# Proteins across size-exclusion fractions of a native HEK293 cell extract (rows 1–210 of 4216)

A native extract of human HEK293 cells, prepared by mild detergent lysis and cleared by ultracentrifugation, was separated by high-resolution size-exclusion chromatography into consecutive fractions that resolve protein complexes by size. Each fraction was measured by data-dependent label-free mass spectrometry, and here the signal from all fractions is added together to give an overall picture of the extracted proteome.

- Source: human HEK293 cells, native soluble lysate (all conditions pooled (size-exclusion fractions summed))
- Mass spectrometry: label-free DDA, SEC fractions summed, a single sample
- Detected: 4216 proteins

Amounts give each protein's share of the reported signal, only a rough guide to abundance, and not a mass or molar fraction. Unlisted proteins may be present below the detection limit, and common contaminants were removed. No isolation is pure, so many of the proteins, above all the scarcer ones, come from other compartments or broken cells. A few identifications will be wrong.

| Rank | Symbol | Description | Share (ppm) | Usual location |
| --- | --- | --- | --- | --- |
| 1 | HSP90AA1 | Heat shock protein HSP 90-alpha | 21000 | nucleus and cytoplasm |
| 2 | ENO1 | Alpha-enolase | 18000 | cytoplasm and cell membrane |
| 3 | ACTG1 | Actin, cytoplasmic 2 | 18000 | cytoplasm and cytoskeleton |
| 4 | TUBA1B/TUBA4A | Tubulin alpha-1B chain | 18000 | cytoplasm and cytoskeleton |
| 5 | HSPA1A | Heat shock 70 kDa protein 1A | 18000 |  |
| 6 | EEF1A1/EEF1A1P5 | Elongation factor 1-alpha 1 | 17000 | cytoplasm and nucleus |
| 7 | GAPDH | Glyceraldehyde-3-phosphate dehydrogenase | 16000 | cytoplasm and cytosol |
| 8 | TUBB4B | Tubulin beta-4B chain | 15000 | cytoplasm and cytoskeleton |
| 9 | PKM | Pyruvate kinase PKM | 14000 | cytoplasm and nucleus |
| 10 | HSPD1 | 60 kDa heat shock protein, mitochondrial | 13000 | mitochondrion |
| 11 | HSPA8 | Heat shock cognate 71 kDa protein | 12000 | cytoplasm and melanosome |
| 12 | HSP90AB1 | Heat shock protein HSP 90-beta | 9600 | cytoplasm and melanosome |
| 13 | FASN | Fatty acid synthase | 9500 | cytoplasm and melanosome |
| 14 | HSP90B1 | Endoplasmin | 9200 | endoplasmic reticulum and sarcoplasmic reticulum lumen |
| 15 | CKB | Creatine kinase B-type | 9200 | cytoplasm and cytosol |
| 16 | EEF2 | Elongation factor 2 | 8200 | cytoplasm and nucleus |
| 17 | LDHB | L-lactate dehydrogenase B chain | 7400 | cytoplasm and mitochondrion |
| 18 | ATP5F1B | ATP synthase F(1) complex subunit beta, mitochondrial | 7100 | mitochondrion |
| 19 | PRDX1 | Peroxiredoxin-1 | 6900 | cytoplasm and melanosome |
| 20 | TPI1 | Triosephosphate isomerase | 6800 | cytoplasm |
| 21 | ALDOA | Fructose-bisphosphate aldolase A | 6800 | cytoplasm and myofibril |
| 22 | ATP5F1A | ATP synthase F(1) complex subunit alpha, mitochondrial | 6500 | mitochondrion and cell membrane |
| 23 | GPI | Glucose-6-phosphate isomerase | 6100 | cytoplasm and secreted |
| 24 | LDHA | L-lactate dehydrogenase A chain | 5800 | cytoplasm |
| 25 | HSPA9 | Stress-70 protein, mitochondrial | 5400 | mitochondrion and nucleus |
| 26 | PDIA3 | Protein disulfide-isomerase A3 | 5100 | endoplasmic reticulum and melanosome |
| 27 | YWHAE | 14-3-3 protein epsilon | 4900 | nucleus and cytoplasm |
| 28 | CCT8 | T-complex protein 1 subunit theta | 4800 | cytoplasm and cytoskeleton |
| 29 | FLNA | Filamin-A | 4700 | cytoplasm and cell cortex |
| 30 | NME2 | Nucleoside diphosphate kinase B | 4300 | cytoplasm and cell projection |
| 31 | CCT2 | T-complex protein 1 subunit beta | 4300 | cytoplasm |
| 32 | PRKDC | DNA-dependent protein kinase catalytic subunit | 4200 | nucleus and nucleolus |
| 33 | MDH2 | Malate dehydrogenase, mitochondrial | 4200 | mitochondrion |
| 34 | EIF4A1 | Eukaryotic initiation factor 4A-I | 4000 | cytoplasm and perinuclear region |
| 35 | PHB1 | Prohibitin 1 | 4000 | mitochondrion and nucleus |
| 36 | CLTC | Clathrin heavy chain 1 | 3900 | cytoplasmic vesicle membrane and membrane |
| 37 | PGK1 | Phosphoglycerate kinase 1 | 3900 | cytoplasm and cytosol |
| 38 | SLC25A5 | ADP/ATP translocase 2 | 3900 | mitochondrion and membrane |
| 39 | TUBB | Tubulin beta chain | 3900 | cytoplasm and cytoskeleton |
| 40 | HSPA5 | Endoplasmic reticulum chaperone BiP | 3800 | endoplasmic reticulum and melanosome |
| 41 | VDAC1 | Non-selective voltage-gated ion channel VDAC1 | 3600 | mitochondrion and cell membrane |
| 42 | DYNC1H1 | Cytoplasmic dynein 1 heavy chain 1 | 3600 | cytoplasm and cytoskeleton |
| 43 | NCL | Nucleolin | 3500 | nucleus and nucleolus |
| 44 | EEF1G | Elongation factor 1-gamma | 3400 |  |
| 45 | UBA1 | Ubiquitin-like modifier-activating enzyme 1 | 3300 | cytoplasm and mitochondrion |
| 46 | ACTN4 | Alpha-actinin-4 | 3300 | nucleus and cytoplasm |
| 47 | MYH10 | Myosin-10 | 3200 | cell projection and lamellipodium |
| 48 | PFN1 | Profilin-1 | 3200 | cytoplasm and cytoskeleton |
| 49 | P4HB | Protein disulfide-isomerase | 3000 | endoplasmic reticulum and melanosome |
| 50 | MYH9 | Myosin-9 | 3000 | cytoplasm and cytoskeleton |
| 51 | PPIA | Peptidyl-prolyl cis-trans isomerase A | 3000 | cytoplasm and secreted |
| 52 | CCT3 | T-complex protein 1 subunit gamma | 3000 | cytoplasm |
| 53 | PRDX6 | Peroxiredoxin-6 | 3000 | cytoplasm and lysosome |
| 54 | HSPE1 | 10 kDa heat shock protein, mitochondrial | 3000 | mitochondrion |
| 55 | PGAM1 | Phosphoglycerate mutase 1 | 3000 |  |
| 56 | PHB2 | Prohibitin-2 | 3000 | mitochondrion and cytoplasm |
| 57 | CCT5 | T-complex protein 1 subunit epsilon | 2900 | cytoplasm and cytoskeleton |
| 58 | HNRNPK | Heterogeneous nuclear ribonucleoprotein K | 2900 | cytoplasm and nucleus |
| 59 | TCP1 | T-complex protein 1 subunit alpha | 2900 | cytoplasm and cytosol |
| 60 | VCP | Transitional endoplasmic reticulum ATPase | 2900 | cytoplasm and cytosol |
| 61 | CCT4 | T-complex protein 1 subunit delta | 2800 | cytoplasm and melanosome |
| 62 | CANX | Calnexin | 2800 | endoplasmic reticulum and mitochondrion |
| 63 | GANAB | Neutral alpha-glucosidase AB | 2800 | endoplasmic reticulum and Golgi |
| 64 | ACLY | ATP-citrate synthase | 2700 | cytoplasm and cytosol |
| 65 | CCT6A | T-complex protein 1 subunit zeta | 2700 | cytoplasm |
| 66 | TKT | Transketolase | 2700 |  |
| 67 | PA2G4 | Proliferation-associated protein 2G4 | 2600 | cytoplasm and nucleus |
| 68 | YWHAZ | 14-3-3 protein zeta/delta | 2600 | cytoplasm and melanosome |
| 69 | FKBP4 | Peptidyl-prolyl cis-trans isomerase FKBP4 | 2600 | cytoplasm and cytosol |
| 70 | CCT7 | T-complex protein 1 subunit eta | 2500 | cytoplasm |
| 71 | PPA1 | Inorganic pyrophosphatase | 2500 | cytoplasm |
| 72 | OAT | Ornithine aminotransferase, mitochondrial | 2400 | mitochondrion |
| 73 | PRDX3 | Thioredoxin-dependent peroxide reductase, mitochondrial | 2300 | mitochondrion and cytoplasm |
| 74 | TUFM | Elongation factor Tu, mitochondrial | 2300 | mitochondrion |
| 75 | RAN | GTP-binding nuclear protein Ran | 2300 | nucleus and cytoplasm |
| 76 | RPSA | Small ribosomal subunit protein uS2 | 2200 | cell membrane and cytoplasm |
| 77 | AHCY | Adenosylhomocysteinase | 2200 | cytoplasm and melanosome |
| 78 | GOT2 | Aspartate aminotransferase, mitochondrial | 2200 | mitochondrion and cell membrane |
| 79 | FLNB | Filamin-B | 2200 | cytoplasm and cell cortex |
| 80 | HMGB1 | High mobility group protein B1 | 2200 | nucleus and chromosome |
| 81 | ATP1A1 | Sodium/potassium-transporting ATPase subunit alpha-1 | 2200 | cell membrane and basolateral cell membrane |
| 82 | KPNB1 | Importin subunit beta-1 | 2200 | cytoplasm and nucleus |
| 83 | HSPA4 | Heat shock 70 kDa protein 4 | 2200 | cytoplasm |
| 84 | TRIM28 | Transcription intermediary factor 1-beta | 2200 | nucleus |
| 85 | VDAC2 | Non-selective voltage-gated ion channel VDAC2 | 2100 | mitochondrion and membrane |
| 86 | CSE1L | Exportin-2 | 2100 | cytoplasm and nucleus |
| 87 | MTHFD1 | C-1-tetrahydrofolate synthase, cytoplasmic | 2100 | cytoplasm |
| 88 | GDI2 | Rab GDP dissociation inhibitor beta | 2100 | cytoplasm and membrane |
| 89 | RANBP1 | Ran-specific GTPase-activating protein | 2000 |  |
| 90 | PHGDH | D-3-phosphoglycerate dehydrogenase | 2000 |  |
| 91 | UCHL1 | Ubiquitin carboxyl-terminal hydrolase isozyme L1 | 2000 | cytoplasm and endoplasmic reticulum |
| 92 | GLO1 | Lactoylglutathione lyase | 1900 |  |
| 93 | PDIA4 | Protein disulfide-isomerase A4 | 1900 | endoplasmic reticulum and melanosome |
| 94 | XRCC6 | X-ray repair cross-complementing protein 6 | 1900 | nucleus and chromosome |
| 95 | PGD | 6-phosphogluconate dehydrogenase, decarboxylating | 1900 | cytoplasm |
| 96 | STIP1 | Stress-induced-phosphoprotein 1 | 1800 | cytoplasm and nucleus |
| 97 | EIF3A | Eukaryotic translation initiation factor 3 subunit A | 1800 | cytoplasm |
| 98 | CS | Citrate synthase, mitochondrial | 1800 | mitochondrion |
| 99 | CFL1 | Cofilin-1 | 1800 | nucleus and cytoplasm |
| 100 | EPRS1 | Bifunctional glutamate/proline--tRNA ligase | 1700 | cytoplasm and cytosol |
| 101 | PCNA | Proliferating cell nuclear antigen | 1700 | nucleus |
| 102 | PARP1 | Poly [ADP-ribose] polymerase 1 | 1700 | chromosome and nucleus |
| 103 | PARK7 | Parkinson disease protein 7 | 1700 | cell membrane and cytoplasm |
| 104 | TUBB2B | Tubulin beta-2B chain | 1700 | cytoplasm and cytoskeleton |
| 105 | PAICS | Bifunctional phosphoribosylaminoimidazole carboxylase/phosphoribosylaminoimidazole succinocarboxamide synthetase | 1700 |  |
| 106 | PCBP2 | Poly(rC)-binding protein 2 | 1600 | nucleus and cytoplasm |
| 107 | PRDX2 | Peroxiredoxin-2 | 1600 | cytoplasm |
| 108 | SHMT2 | Serine hydroxymethyltransferase, mitochondrial | 1600 | mitochondrion and cytoplasm |
| 109 | RPS3A | Small ribosomal subunit protein eS1 | 1600 | cytoplasm and nucleus |
| 110 | NME1 | Nucleoside diphosphate kinase A | 1500 | cytoplasm and nucleus |
| 111 | CALR | Calreticulin | 1500 | endoplasmic reticulum and cytoplasm |
| 112 | RPN1 | Dolichyl-diphosphooligosaccharide--protein glycosyltransferase subunit 1 | 1500 | endoplasmic reticulum and melanosome |
| 113 | GART | Trifunctional purine biosynthetic protein adenosine-3 | 1500 |  |
| 114 | LTA4H | Leukotriene A-4 hydrolase | 1500 | cytoplasm |
| 115 | IPO5 | Importin-5 | 1500 | cytoplasm and nucleus |
| 116 | RPLP2 | Large ribosomal subunit protein P2 | 1500 |  |
| 117 | C1QBP | Complement component 1 Q subcomponent-binding protein, mitochondrial | 1500 | mitochondrion and nucleus |
| 118 | NASP | Nuclear autoantigenic sperm protein | 1500 | cytoplasm and nucleus |
| 119 | CALM1 | Calmodulin | 1500 |  |
| 120 | SPTAN1 | Spectrin alpha chain, non-erythrocytic 1 | 1500 | cytoplasm and cytoskeleton |
| 121 | H1-2 | Histone H1.2 | 1400 | nucleus and chromosome |
| 122 | TRAP1 | Heat shock protein 75 kDa, mitochondrial | 1400 | mitochondrion |
| 123 | EEF1D | Elongation factor 1-delta | 1400 | nucleus |
| 124 | ATIC | Bifunctional purine biosynthesis protein ATIC | 1400 | cytoplasm and cytosol |
| 125 | TLN1 | Talin-1 | 1400 | cell projection and ruffle membrane |
| 126 | MIF | Macrophage migration inhibitory factor | 1300 | secreted and cytoplasm |
| 127 | ANXA6 | Annexin A6 | 1300 | cytoplasm and melanosome |
| 128 | MSN | Moesin | 1300 | cell membrane and cytoplasm |
| 129 | NPM1 | Nucleophosmin | 1300 | nucleus and nucleolus |
| 130 | EIF4G1 | Eukaryotic translation initiation factor 4 gamma 1 | 1300 | cytoplasm and nucleus |
| 131 | ATP2A2 | Sarcoplasmic/endoplasmic reticulum calcium ATPase 2 | 1300 | endoplasmic reticulum and sarcoplasmic reticulum membrane |
| 132 | VCL | Vinculin | 1300 | cell membrane and cell junction |
| 133 | HPRT1 | Hypoxanthine-guanine phosphoribosyltransferase | 1200 | cytoplasm |
| 134 | LRPPRC | Leucine-rich PPR motif-containing protein, mitochondrial | 1200 | mitochondrion and nucleus |
| 135 | MDH1 | Malate dehydrogenase, cytoplasmic | 1200 | cytoplasm and cytosol |
| 136 | PLS3 | Plastin-3 | 1200 | cytoplasm |
| 137 | PEBP1 | Phosphatidylethanolamine-binding protein 1 | 1200 | cytoplasm |
| 138 | IARS1 | Isoleucine--tRNA ligase, cytoplasmic | 1200 | cytoplasm and cytosol |
| 139 | PTGES3 | Prostaglandin E synthase 3 | 1200 | cytoplasm |
| 140 | ANXA5 | Annexin A5 | 1200 |  |
| 141 | KHSRP | Far upstream element-binding protein 2 | 1200 | nucleus and cytoplasm |
| 142 | CACYBP | Calcyclin-binding protein | 1200 | nucleus and cytoplasm |
| 143 | ALDH18A1 | Delta-1-pyrroline-5-carboxylate synthase | 1100 | mitochondrion |
| 144 | PDIA6 | Protein disulfide-isomerase A6 | 1100 | endoplasmic reticulum and cell membrane |
| 145 | TMPO | Lamina-associated polypeptide 2, isoform alpha | 1100 | nucleus and chromosome |
| 146 | HINT1 | Adenosine 5'-monophosphoramidase HINT1 | 1100 | cytoplasm and nucleus |
| 147 | ECHS1 | Enoyl-CoA hydratase, mitochondrial | 1100 | mitochondrion |
| 148 | RPS2 | Small ribosomal subunit protein uS5 | 1100 | cytoplasm and nucleus |
| 149 | LARS1 | Leucine--tRNA ligase, cytoplasmic | 1100 | cytoplasm |
| 150 | GCN1 | Stalled ribosome sensor GCN1 | 1100 | cytoplasm |
| 151 | VARS1 | Valine--tRNA ligase | 1100 |  |
| 152 | PSAT1 | Phosphoserine aminotransferase | 1100 |  |
| 153 | RPS3 | Small ribosomal subunit protein uS3 | 1100 | cytoplasm and nucleus |
| 154 | ACAT1 | Acetyl-CoA acetyltransferase, mitochondrial | 1100 | mitochondrion |
| 155 | ST13/ST13P4/ST13P5 | Hsc70-interacting protein | 1100 | cytoplasm |
| 156 | RAB11B | Ras-related protein Rab-11B | 1100 | recycling endosome membrane and cytoplasmic vesicle |
| 157 | DLD | Dihydrolipoyl dehydrogenase, mitochondrial | 1100 | mitochondrion and nucleus |
| 158 | RUVBL2 | RuvB-like 2 | 1100 | nucleus and nucleoplasm |
| 159 | RPS4X | Small ribosomal subunit protein eS4, X isoform | 1100 | cytoplasm and nucleus |
| 160 | ACO2 | Aconitate hydratase, mitochondrial | 1100 | mitochondrion |
| 161 | RACK1 | Small ribosomal subunit protein RACK1 | 1000 | cell membrane and cytoplasm |
| 162 | EIF3B | Eukaryotic translation initiation factor 3 subunit B | 1000 | cytoplasm and stress granule |
| 163 | RPL4 | Large ribosomal subunit protein uL4 | 1000 | cytoplasm |
| 164 | FSCN1 | Fascin | 1000 | cytoplasm and cytosol |
| 165 | RUVBL1 | RuvB-like 1 | 1000 | nucleus and nucleoplasm |
| 166 | RPS9 | Small ribosomal subunit protein uS4 | 1000 | cytoplasm and nucleus |
| 167 | EIF5A/EIF5AL1/EIF5A2 | Eukaryotic translation initiation factor 5A-1 | 1000 | cytoplasm and nucleus |
| 168 | PTBP1 | Polypyrimidine tract-binding protein 1 | 1000 | nucleus |
| 169 | RAB7A | Ras-related protein Rab-7a | 1000 | cytoplasmic vesicle and phagosome membrane |
| 170 | RPL6 | Large ribosomal subunit protein eL6 | 1000 | cytoplasm and cytosol |
| 171 | PABPC1 | Polyadenylate-binding protein 1 | 1000 | cytoplasm and stress granule |
| 172 | XRCC5 | X-ray repair cross-complementing protein 5 | 1000 | nucleus and nucleolus |
| 173 | PSMA7 | Proteasome subunit alpha type-7 | 1000 | cytoplasm and nucleus |
| 174 | RBBP7 | Histone-binding protein RBBP7 | 1000 | nucleus |
| 175 | YWHAB | 14-3-3 protein beta/alpha | 1000 | cytoplasm and melanosome |
| 176 | SSB | Lupus La protein | 1000 | nucleus |
| 177 | SLC25A3 | Solute carrier family 25 member 3 | 990 | mitochondrion |
| 178 | BCAP31 | B-cell receptor-associated protein 31 | 990 | endoplasmic reticulum |
| 179 | RARS1 | Arginine--tRNA ligase, cytoplasmic | 990 | cytoplasm and cytosol |
| 180 | CAD | Multifunctional protein CAD | 990 | cytoplasm and nucleus |
| 181 | RPLP0/RPLP0P6 | Large ribosomal subunit protein uL10 | 980 | nucleus and cytoplasm |
| 182 | SPTBN1 | Spectrin beta chain, non-erythrocytic 1 | 980 | cytoplasm and cytoskeleton |
| 183 | MCM4 | DNA replication licensing factor MCM4 | 980 | nucleus and chromosome |
| 184 | MYL6 | Myosin light polypeptide 6 | 980 |  |
| 185 | LBR | Delta(14)-sterol reductase LBR | 980 | nucleus and endoplasmic reticulum |
| 186 | MCM6 | DNA replication licensing factor MCM6 | 980 | nucleus and chromosome |
| 187 | APRT | Adenine phosphoribosyltransferase | 970 | cytoplasm |
| 188 | TALDO1 | Transaldolase | 970 | nucleus and cytoplasm |
| 189 | KRT8 | Keratin, type II cytoskeletal 8 | 970 | cytoplasm and nucleus |
| 190 | NUDC | Nuclear migration protein nudC | 960 | cytoplasm and cytoskeleton |
| 191 | RCC2 | Protein RCC2 | 950 | nucleus and nucleolus |
| 192 | LRRC59 | Leucine-rich repeat-containing protein 59 | 950 | microsome membrane and endoplasmic reticulum |
| 193 | RPS8 | Small ribosomal subunit protein eS8 | 950 | cytoplasm and membrane |
| 194 | FUBP1 | Far upstream element-binding protein 1 | 950 | nucleus |
| 195 | NPEPPS | Puromycin-sensitive aminopeptidase | 950 | cytoplasm and cytosol |
| 196 | MCM7 | DNA replication licensing factor MCM7 | 940 | nucleus and chromosome |
| 197 | DARS1 | Aspartate--tRNA ligase, cytoplasmic | 940 | cytoplasm and cytosol |
| 198 | IMMT | MICOS complex subunit MIC60 | 930 | mitochondrion |
| 199 | DDX39B | Spliceosome RNA helicase DDX39B | 920 | nucleus and cytoplasm |
| 200 | ATP5PO | ATP synthase peripheral stalk subunit OSCP, mitochondrial | 920 | mitochondrion |
| 201 | HSD17B10 | 3-hydroxyacyl-CoA dehydrogenase type-2 | 920 | mitochondrion |
| 202 | MAPRE1 | Microtubule-associated protein RP/EB family member 1 | 920 | cytoplasm and cytoskeleton |
| 203 | PRKCSH | Glucosidase 2 subunit beta | 910 | endoplasmic reticulum |
| 204 | TPM4 | Tropomyosin alpha-4 chain | 910 | cytoplasm and cytoskeleton |
| 205 | ARHGDIA | Rho GDP-dissociation inhibitor 1 | 910 | cytoplasm |
| 206 | TPR | Nucleoprotein TPR | 910 | nucleus and nuclear pore complex |
| 207 | CKAP4 | Cytoskeleton-associated protein 4 | 910 | endoplasmic reticulum and cell membrane |
| 208 | EPPK1 | Epiplakin | 910 | cytoplasm and cytoskeleton |
| 209 | PTMA | Prothymosin alpha | 910 | nucleus |
| 210 | ANXA2/ANXA2P2 | Annexin A2 | 900 | secreted and extracellular space |

The most abundant proteins are chaperones (HSP90, HSP70 family, HSP60), cytoskeletal actin and tubulins, translation elongation factors and glycolytic enzymes, as expected for a cultured human cell line. Mitochondrial proteins such as ATP synthase subunits, prohibitin and VDAC1 also appear near the top, showing that some organelle membrane proteins were solubilized by the mild detergent.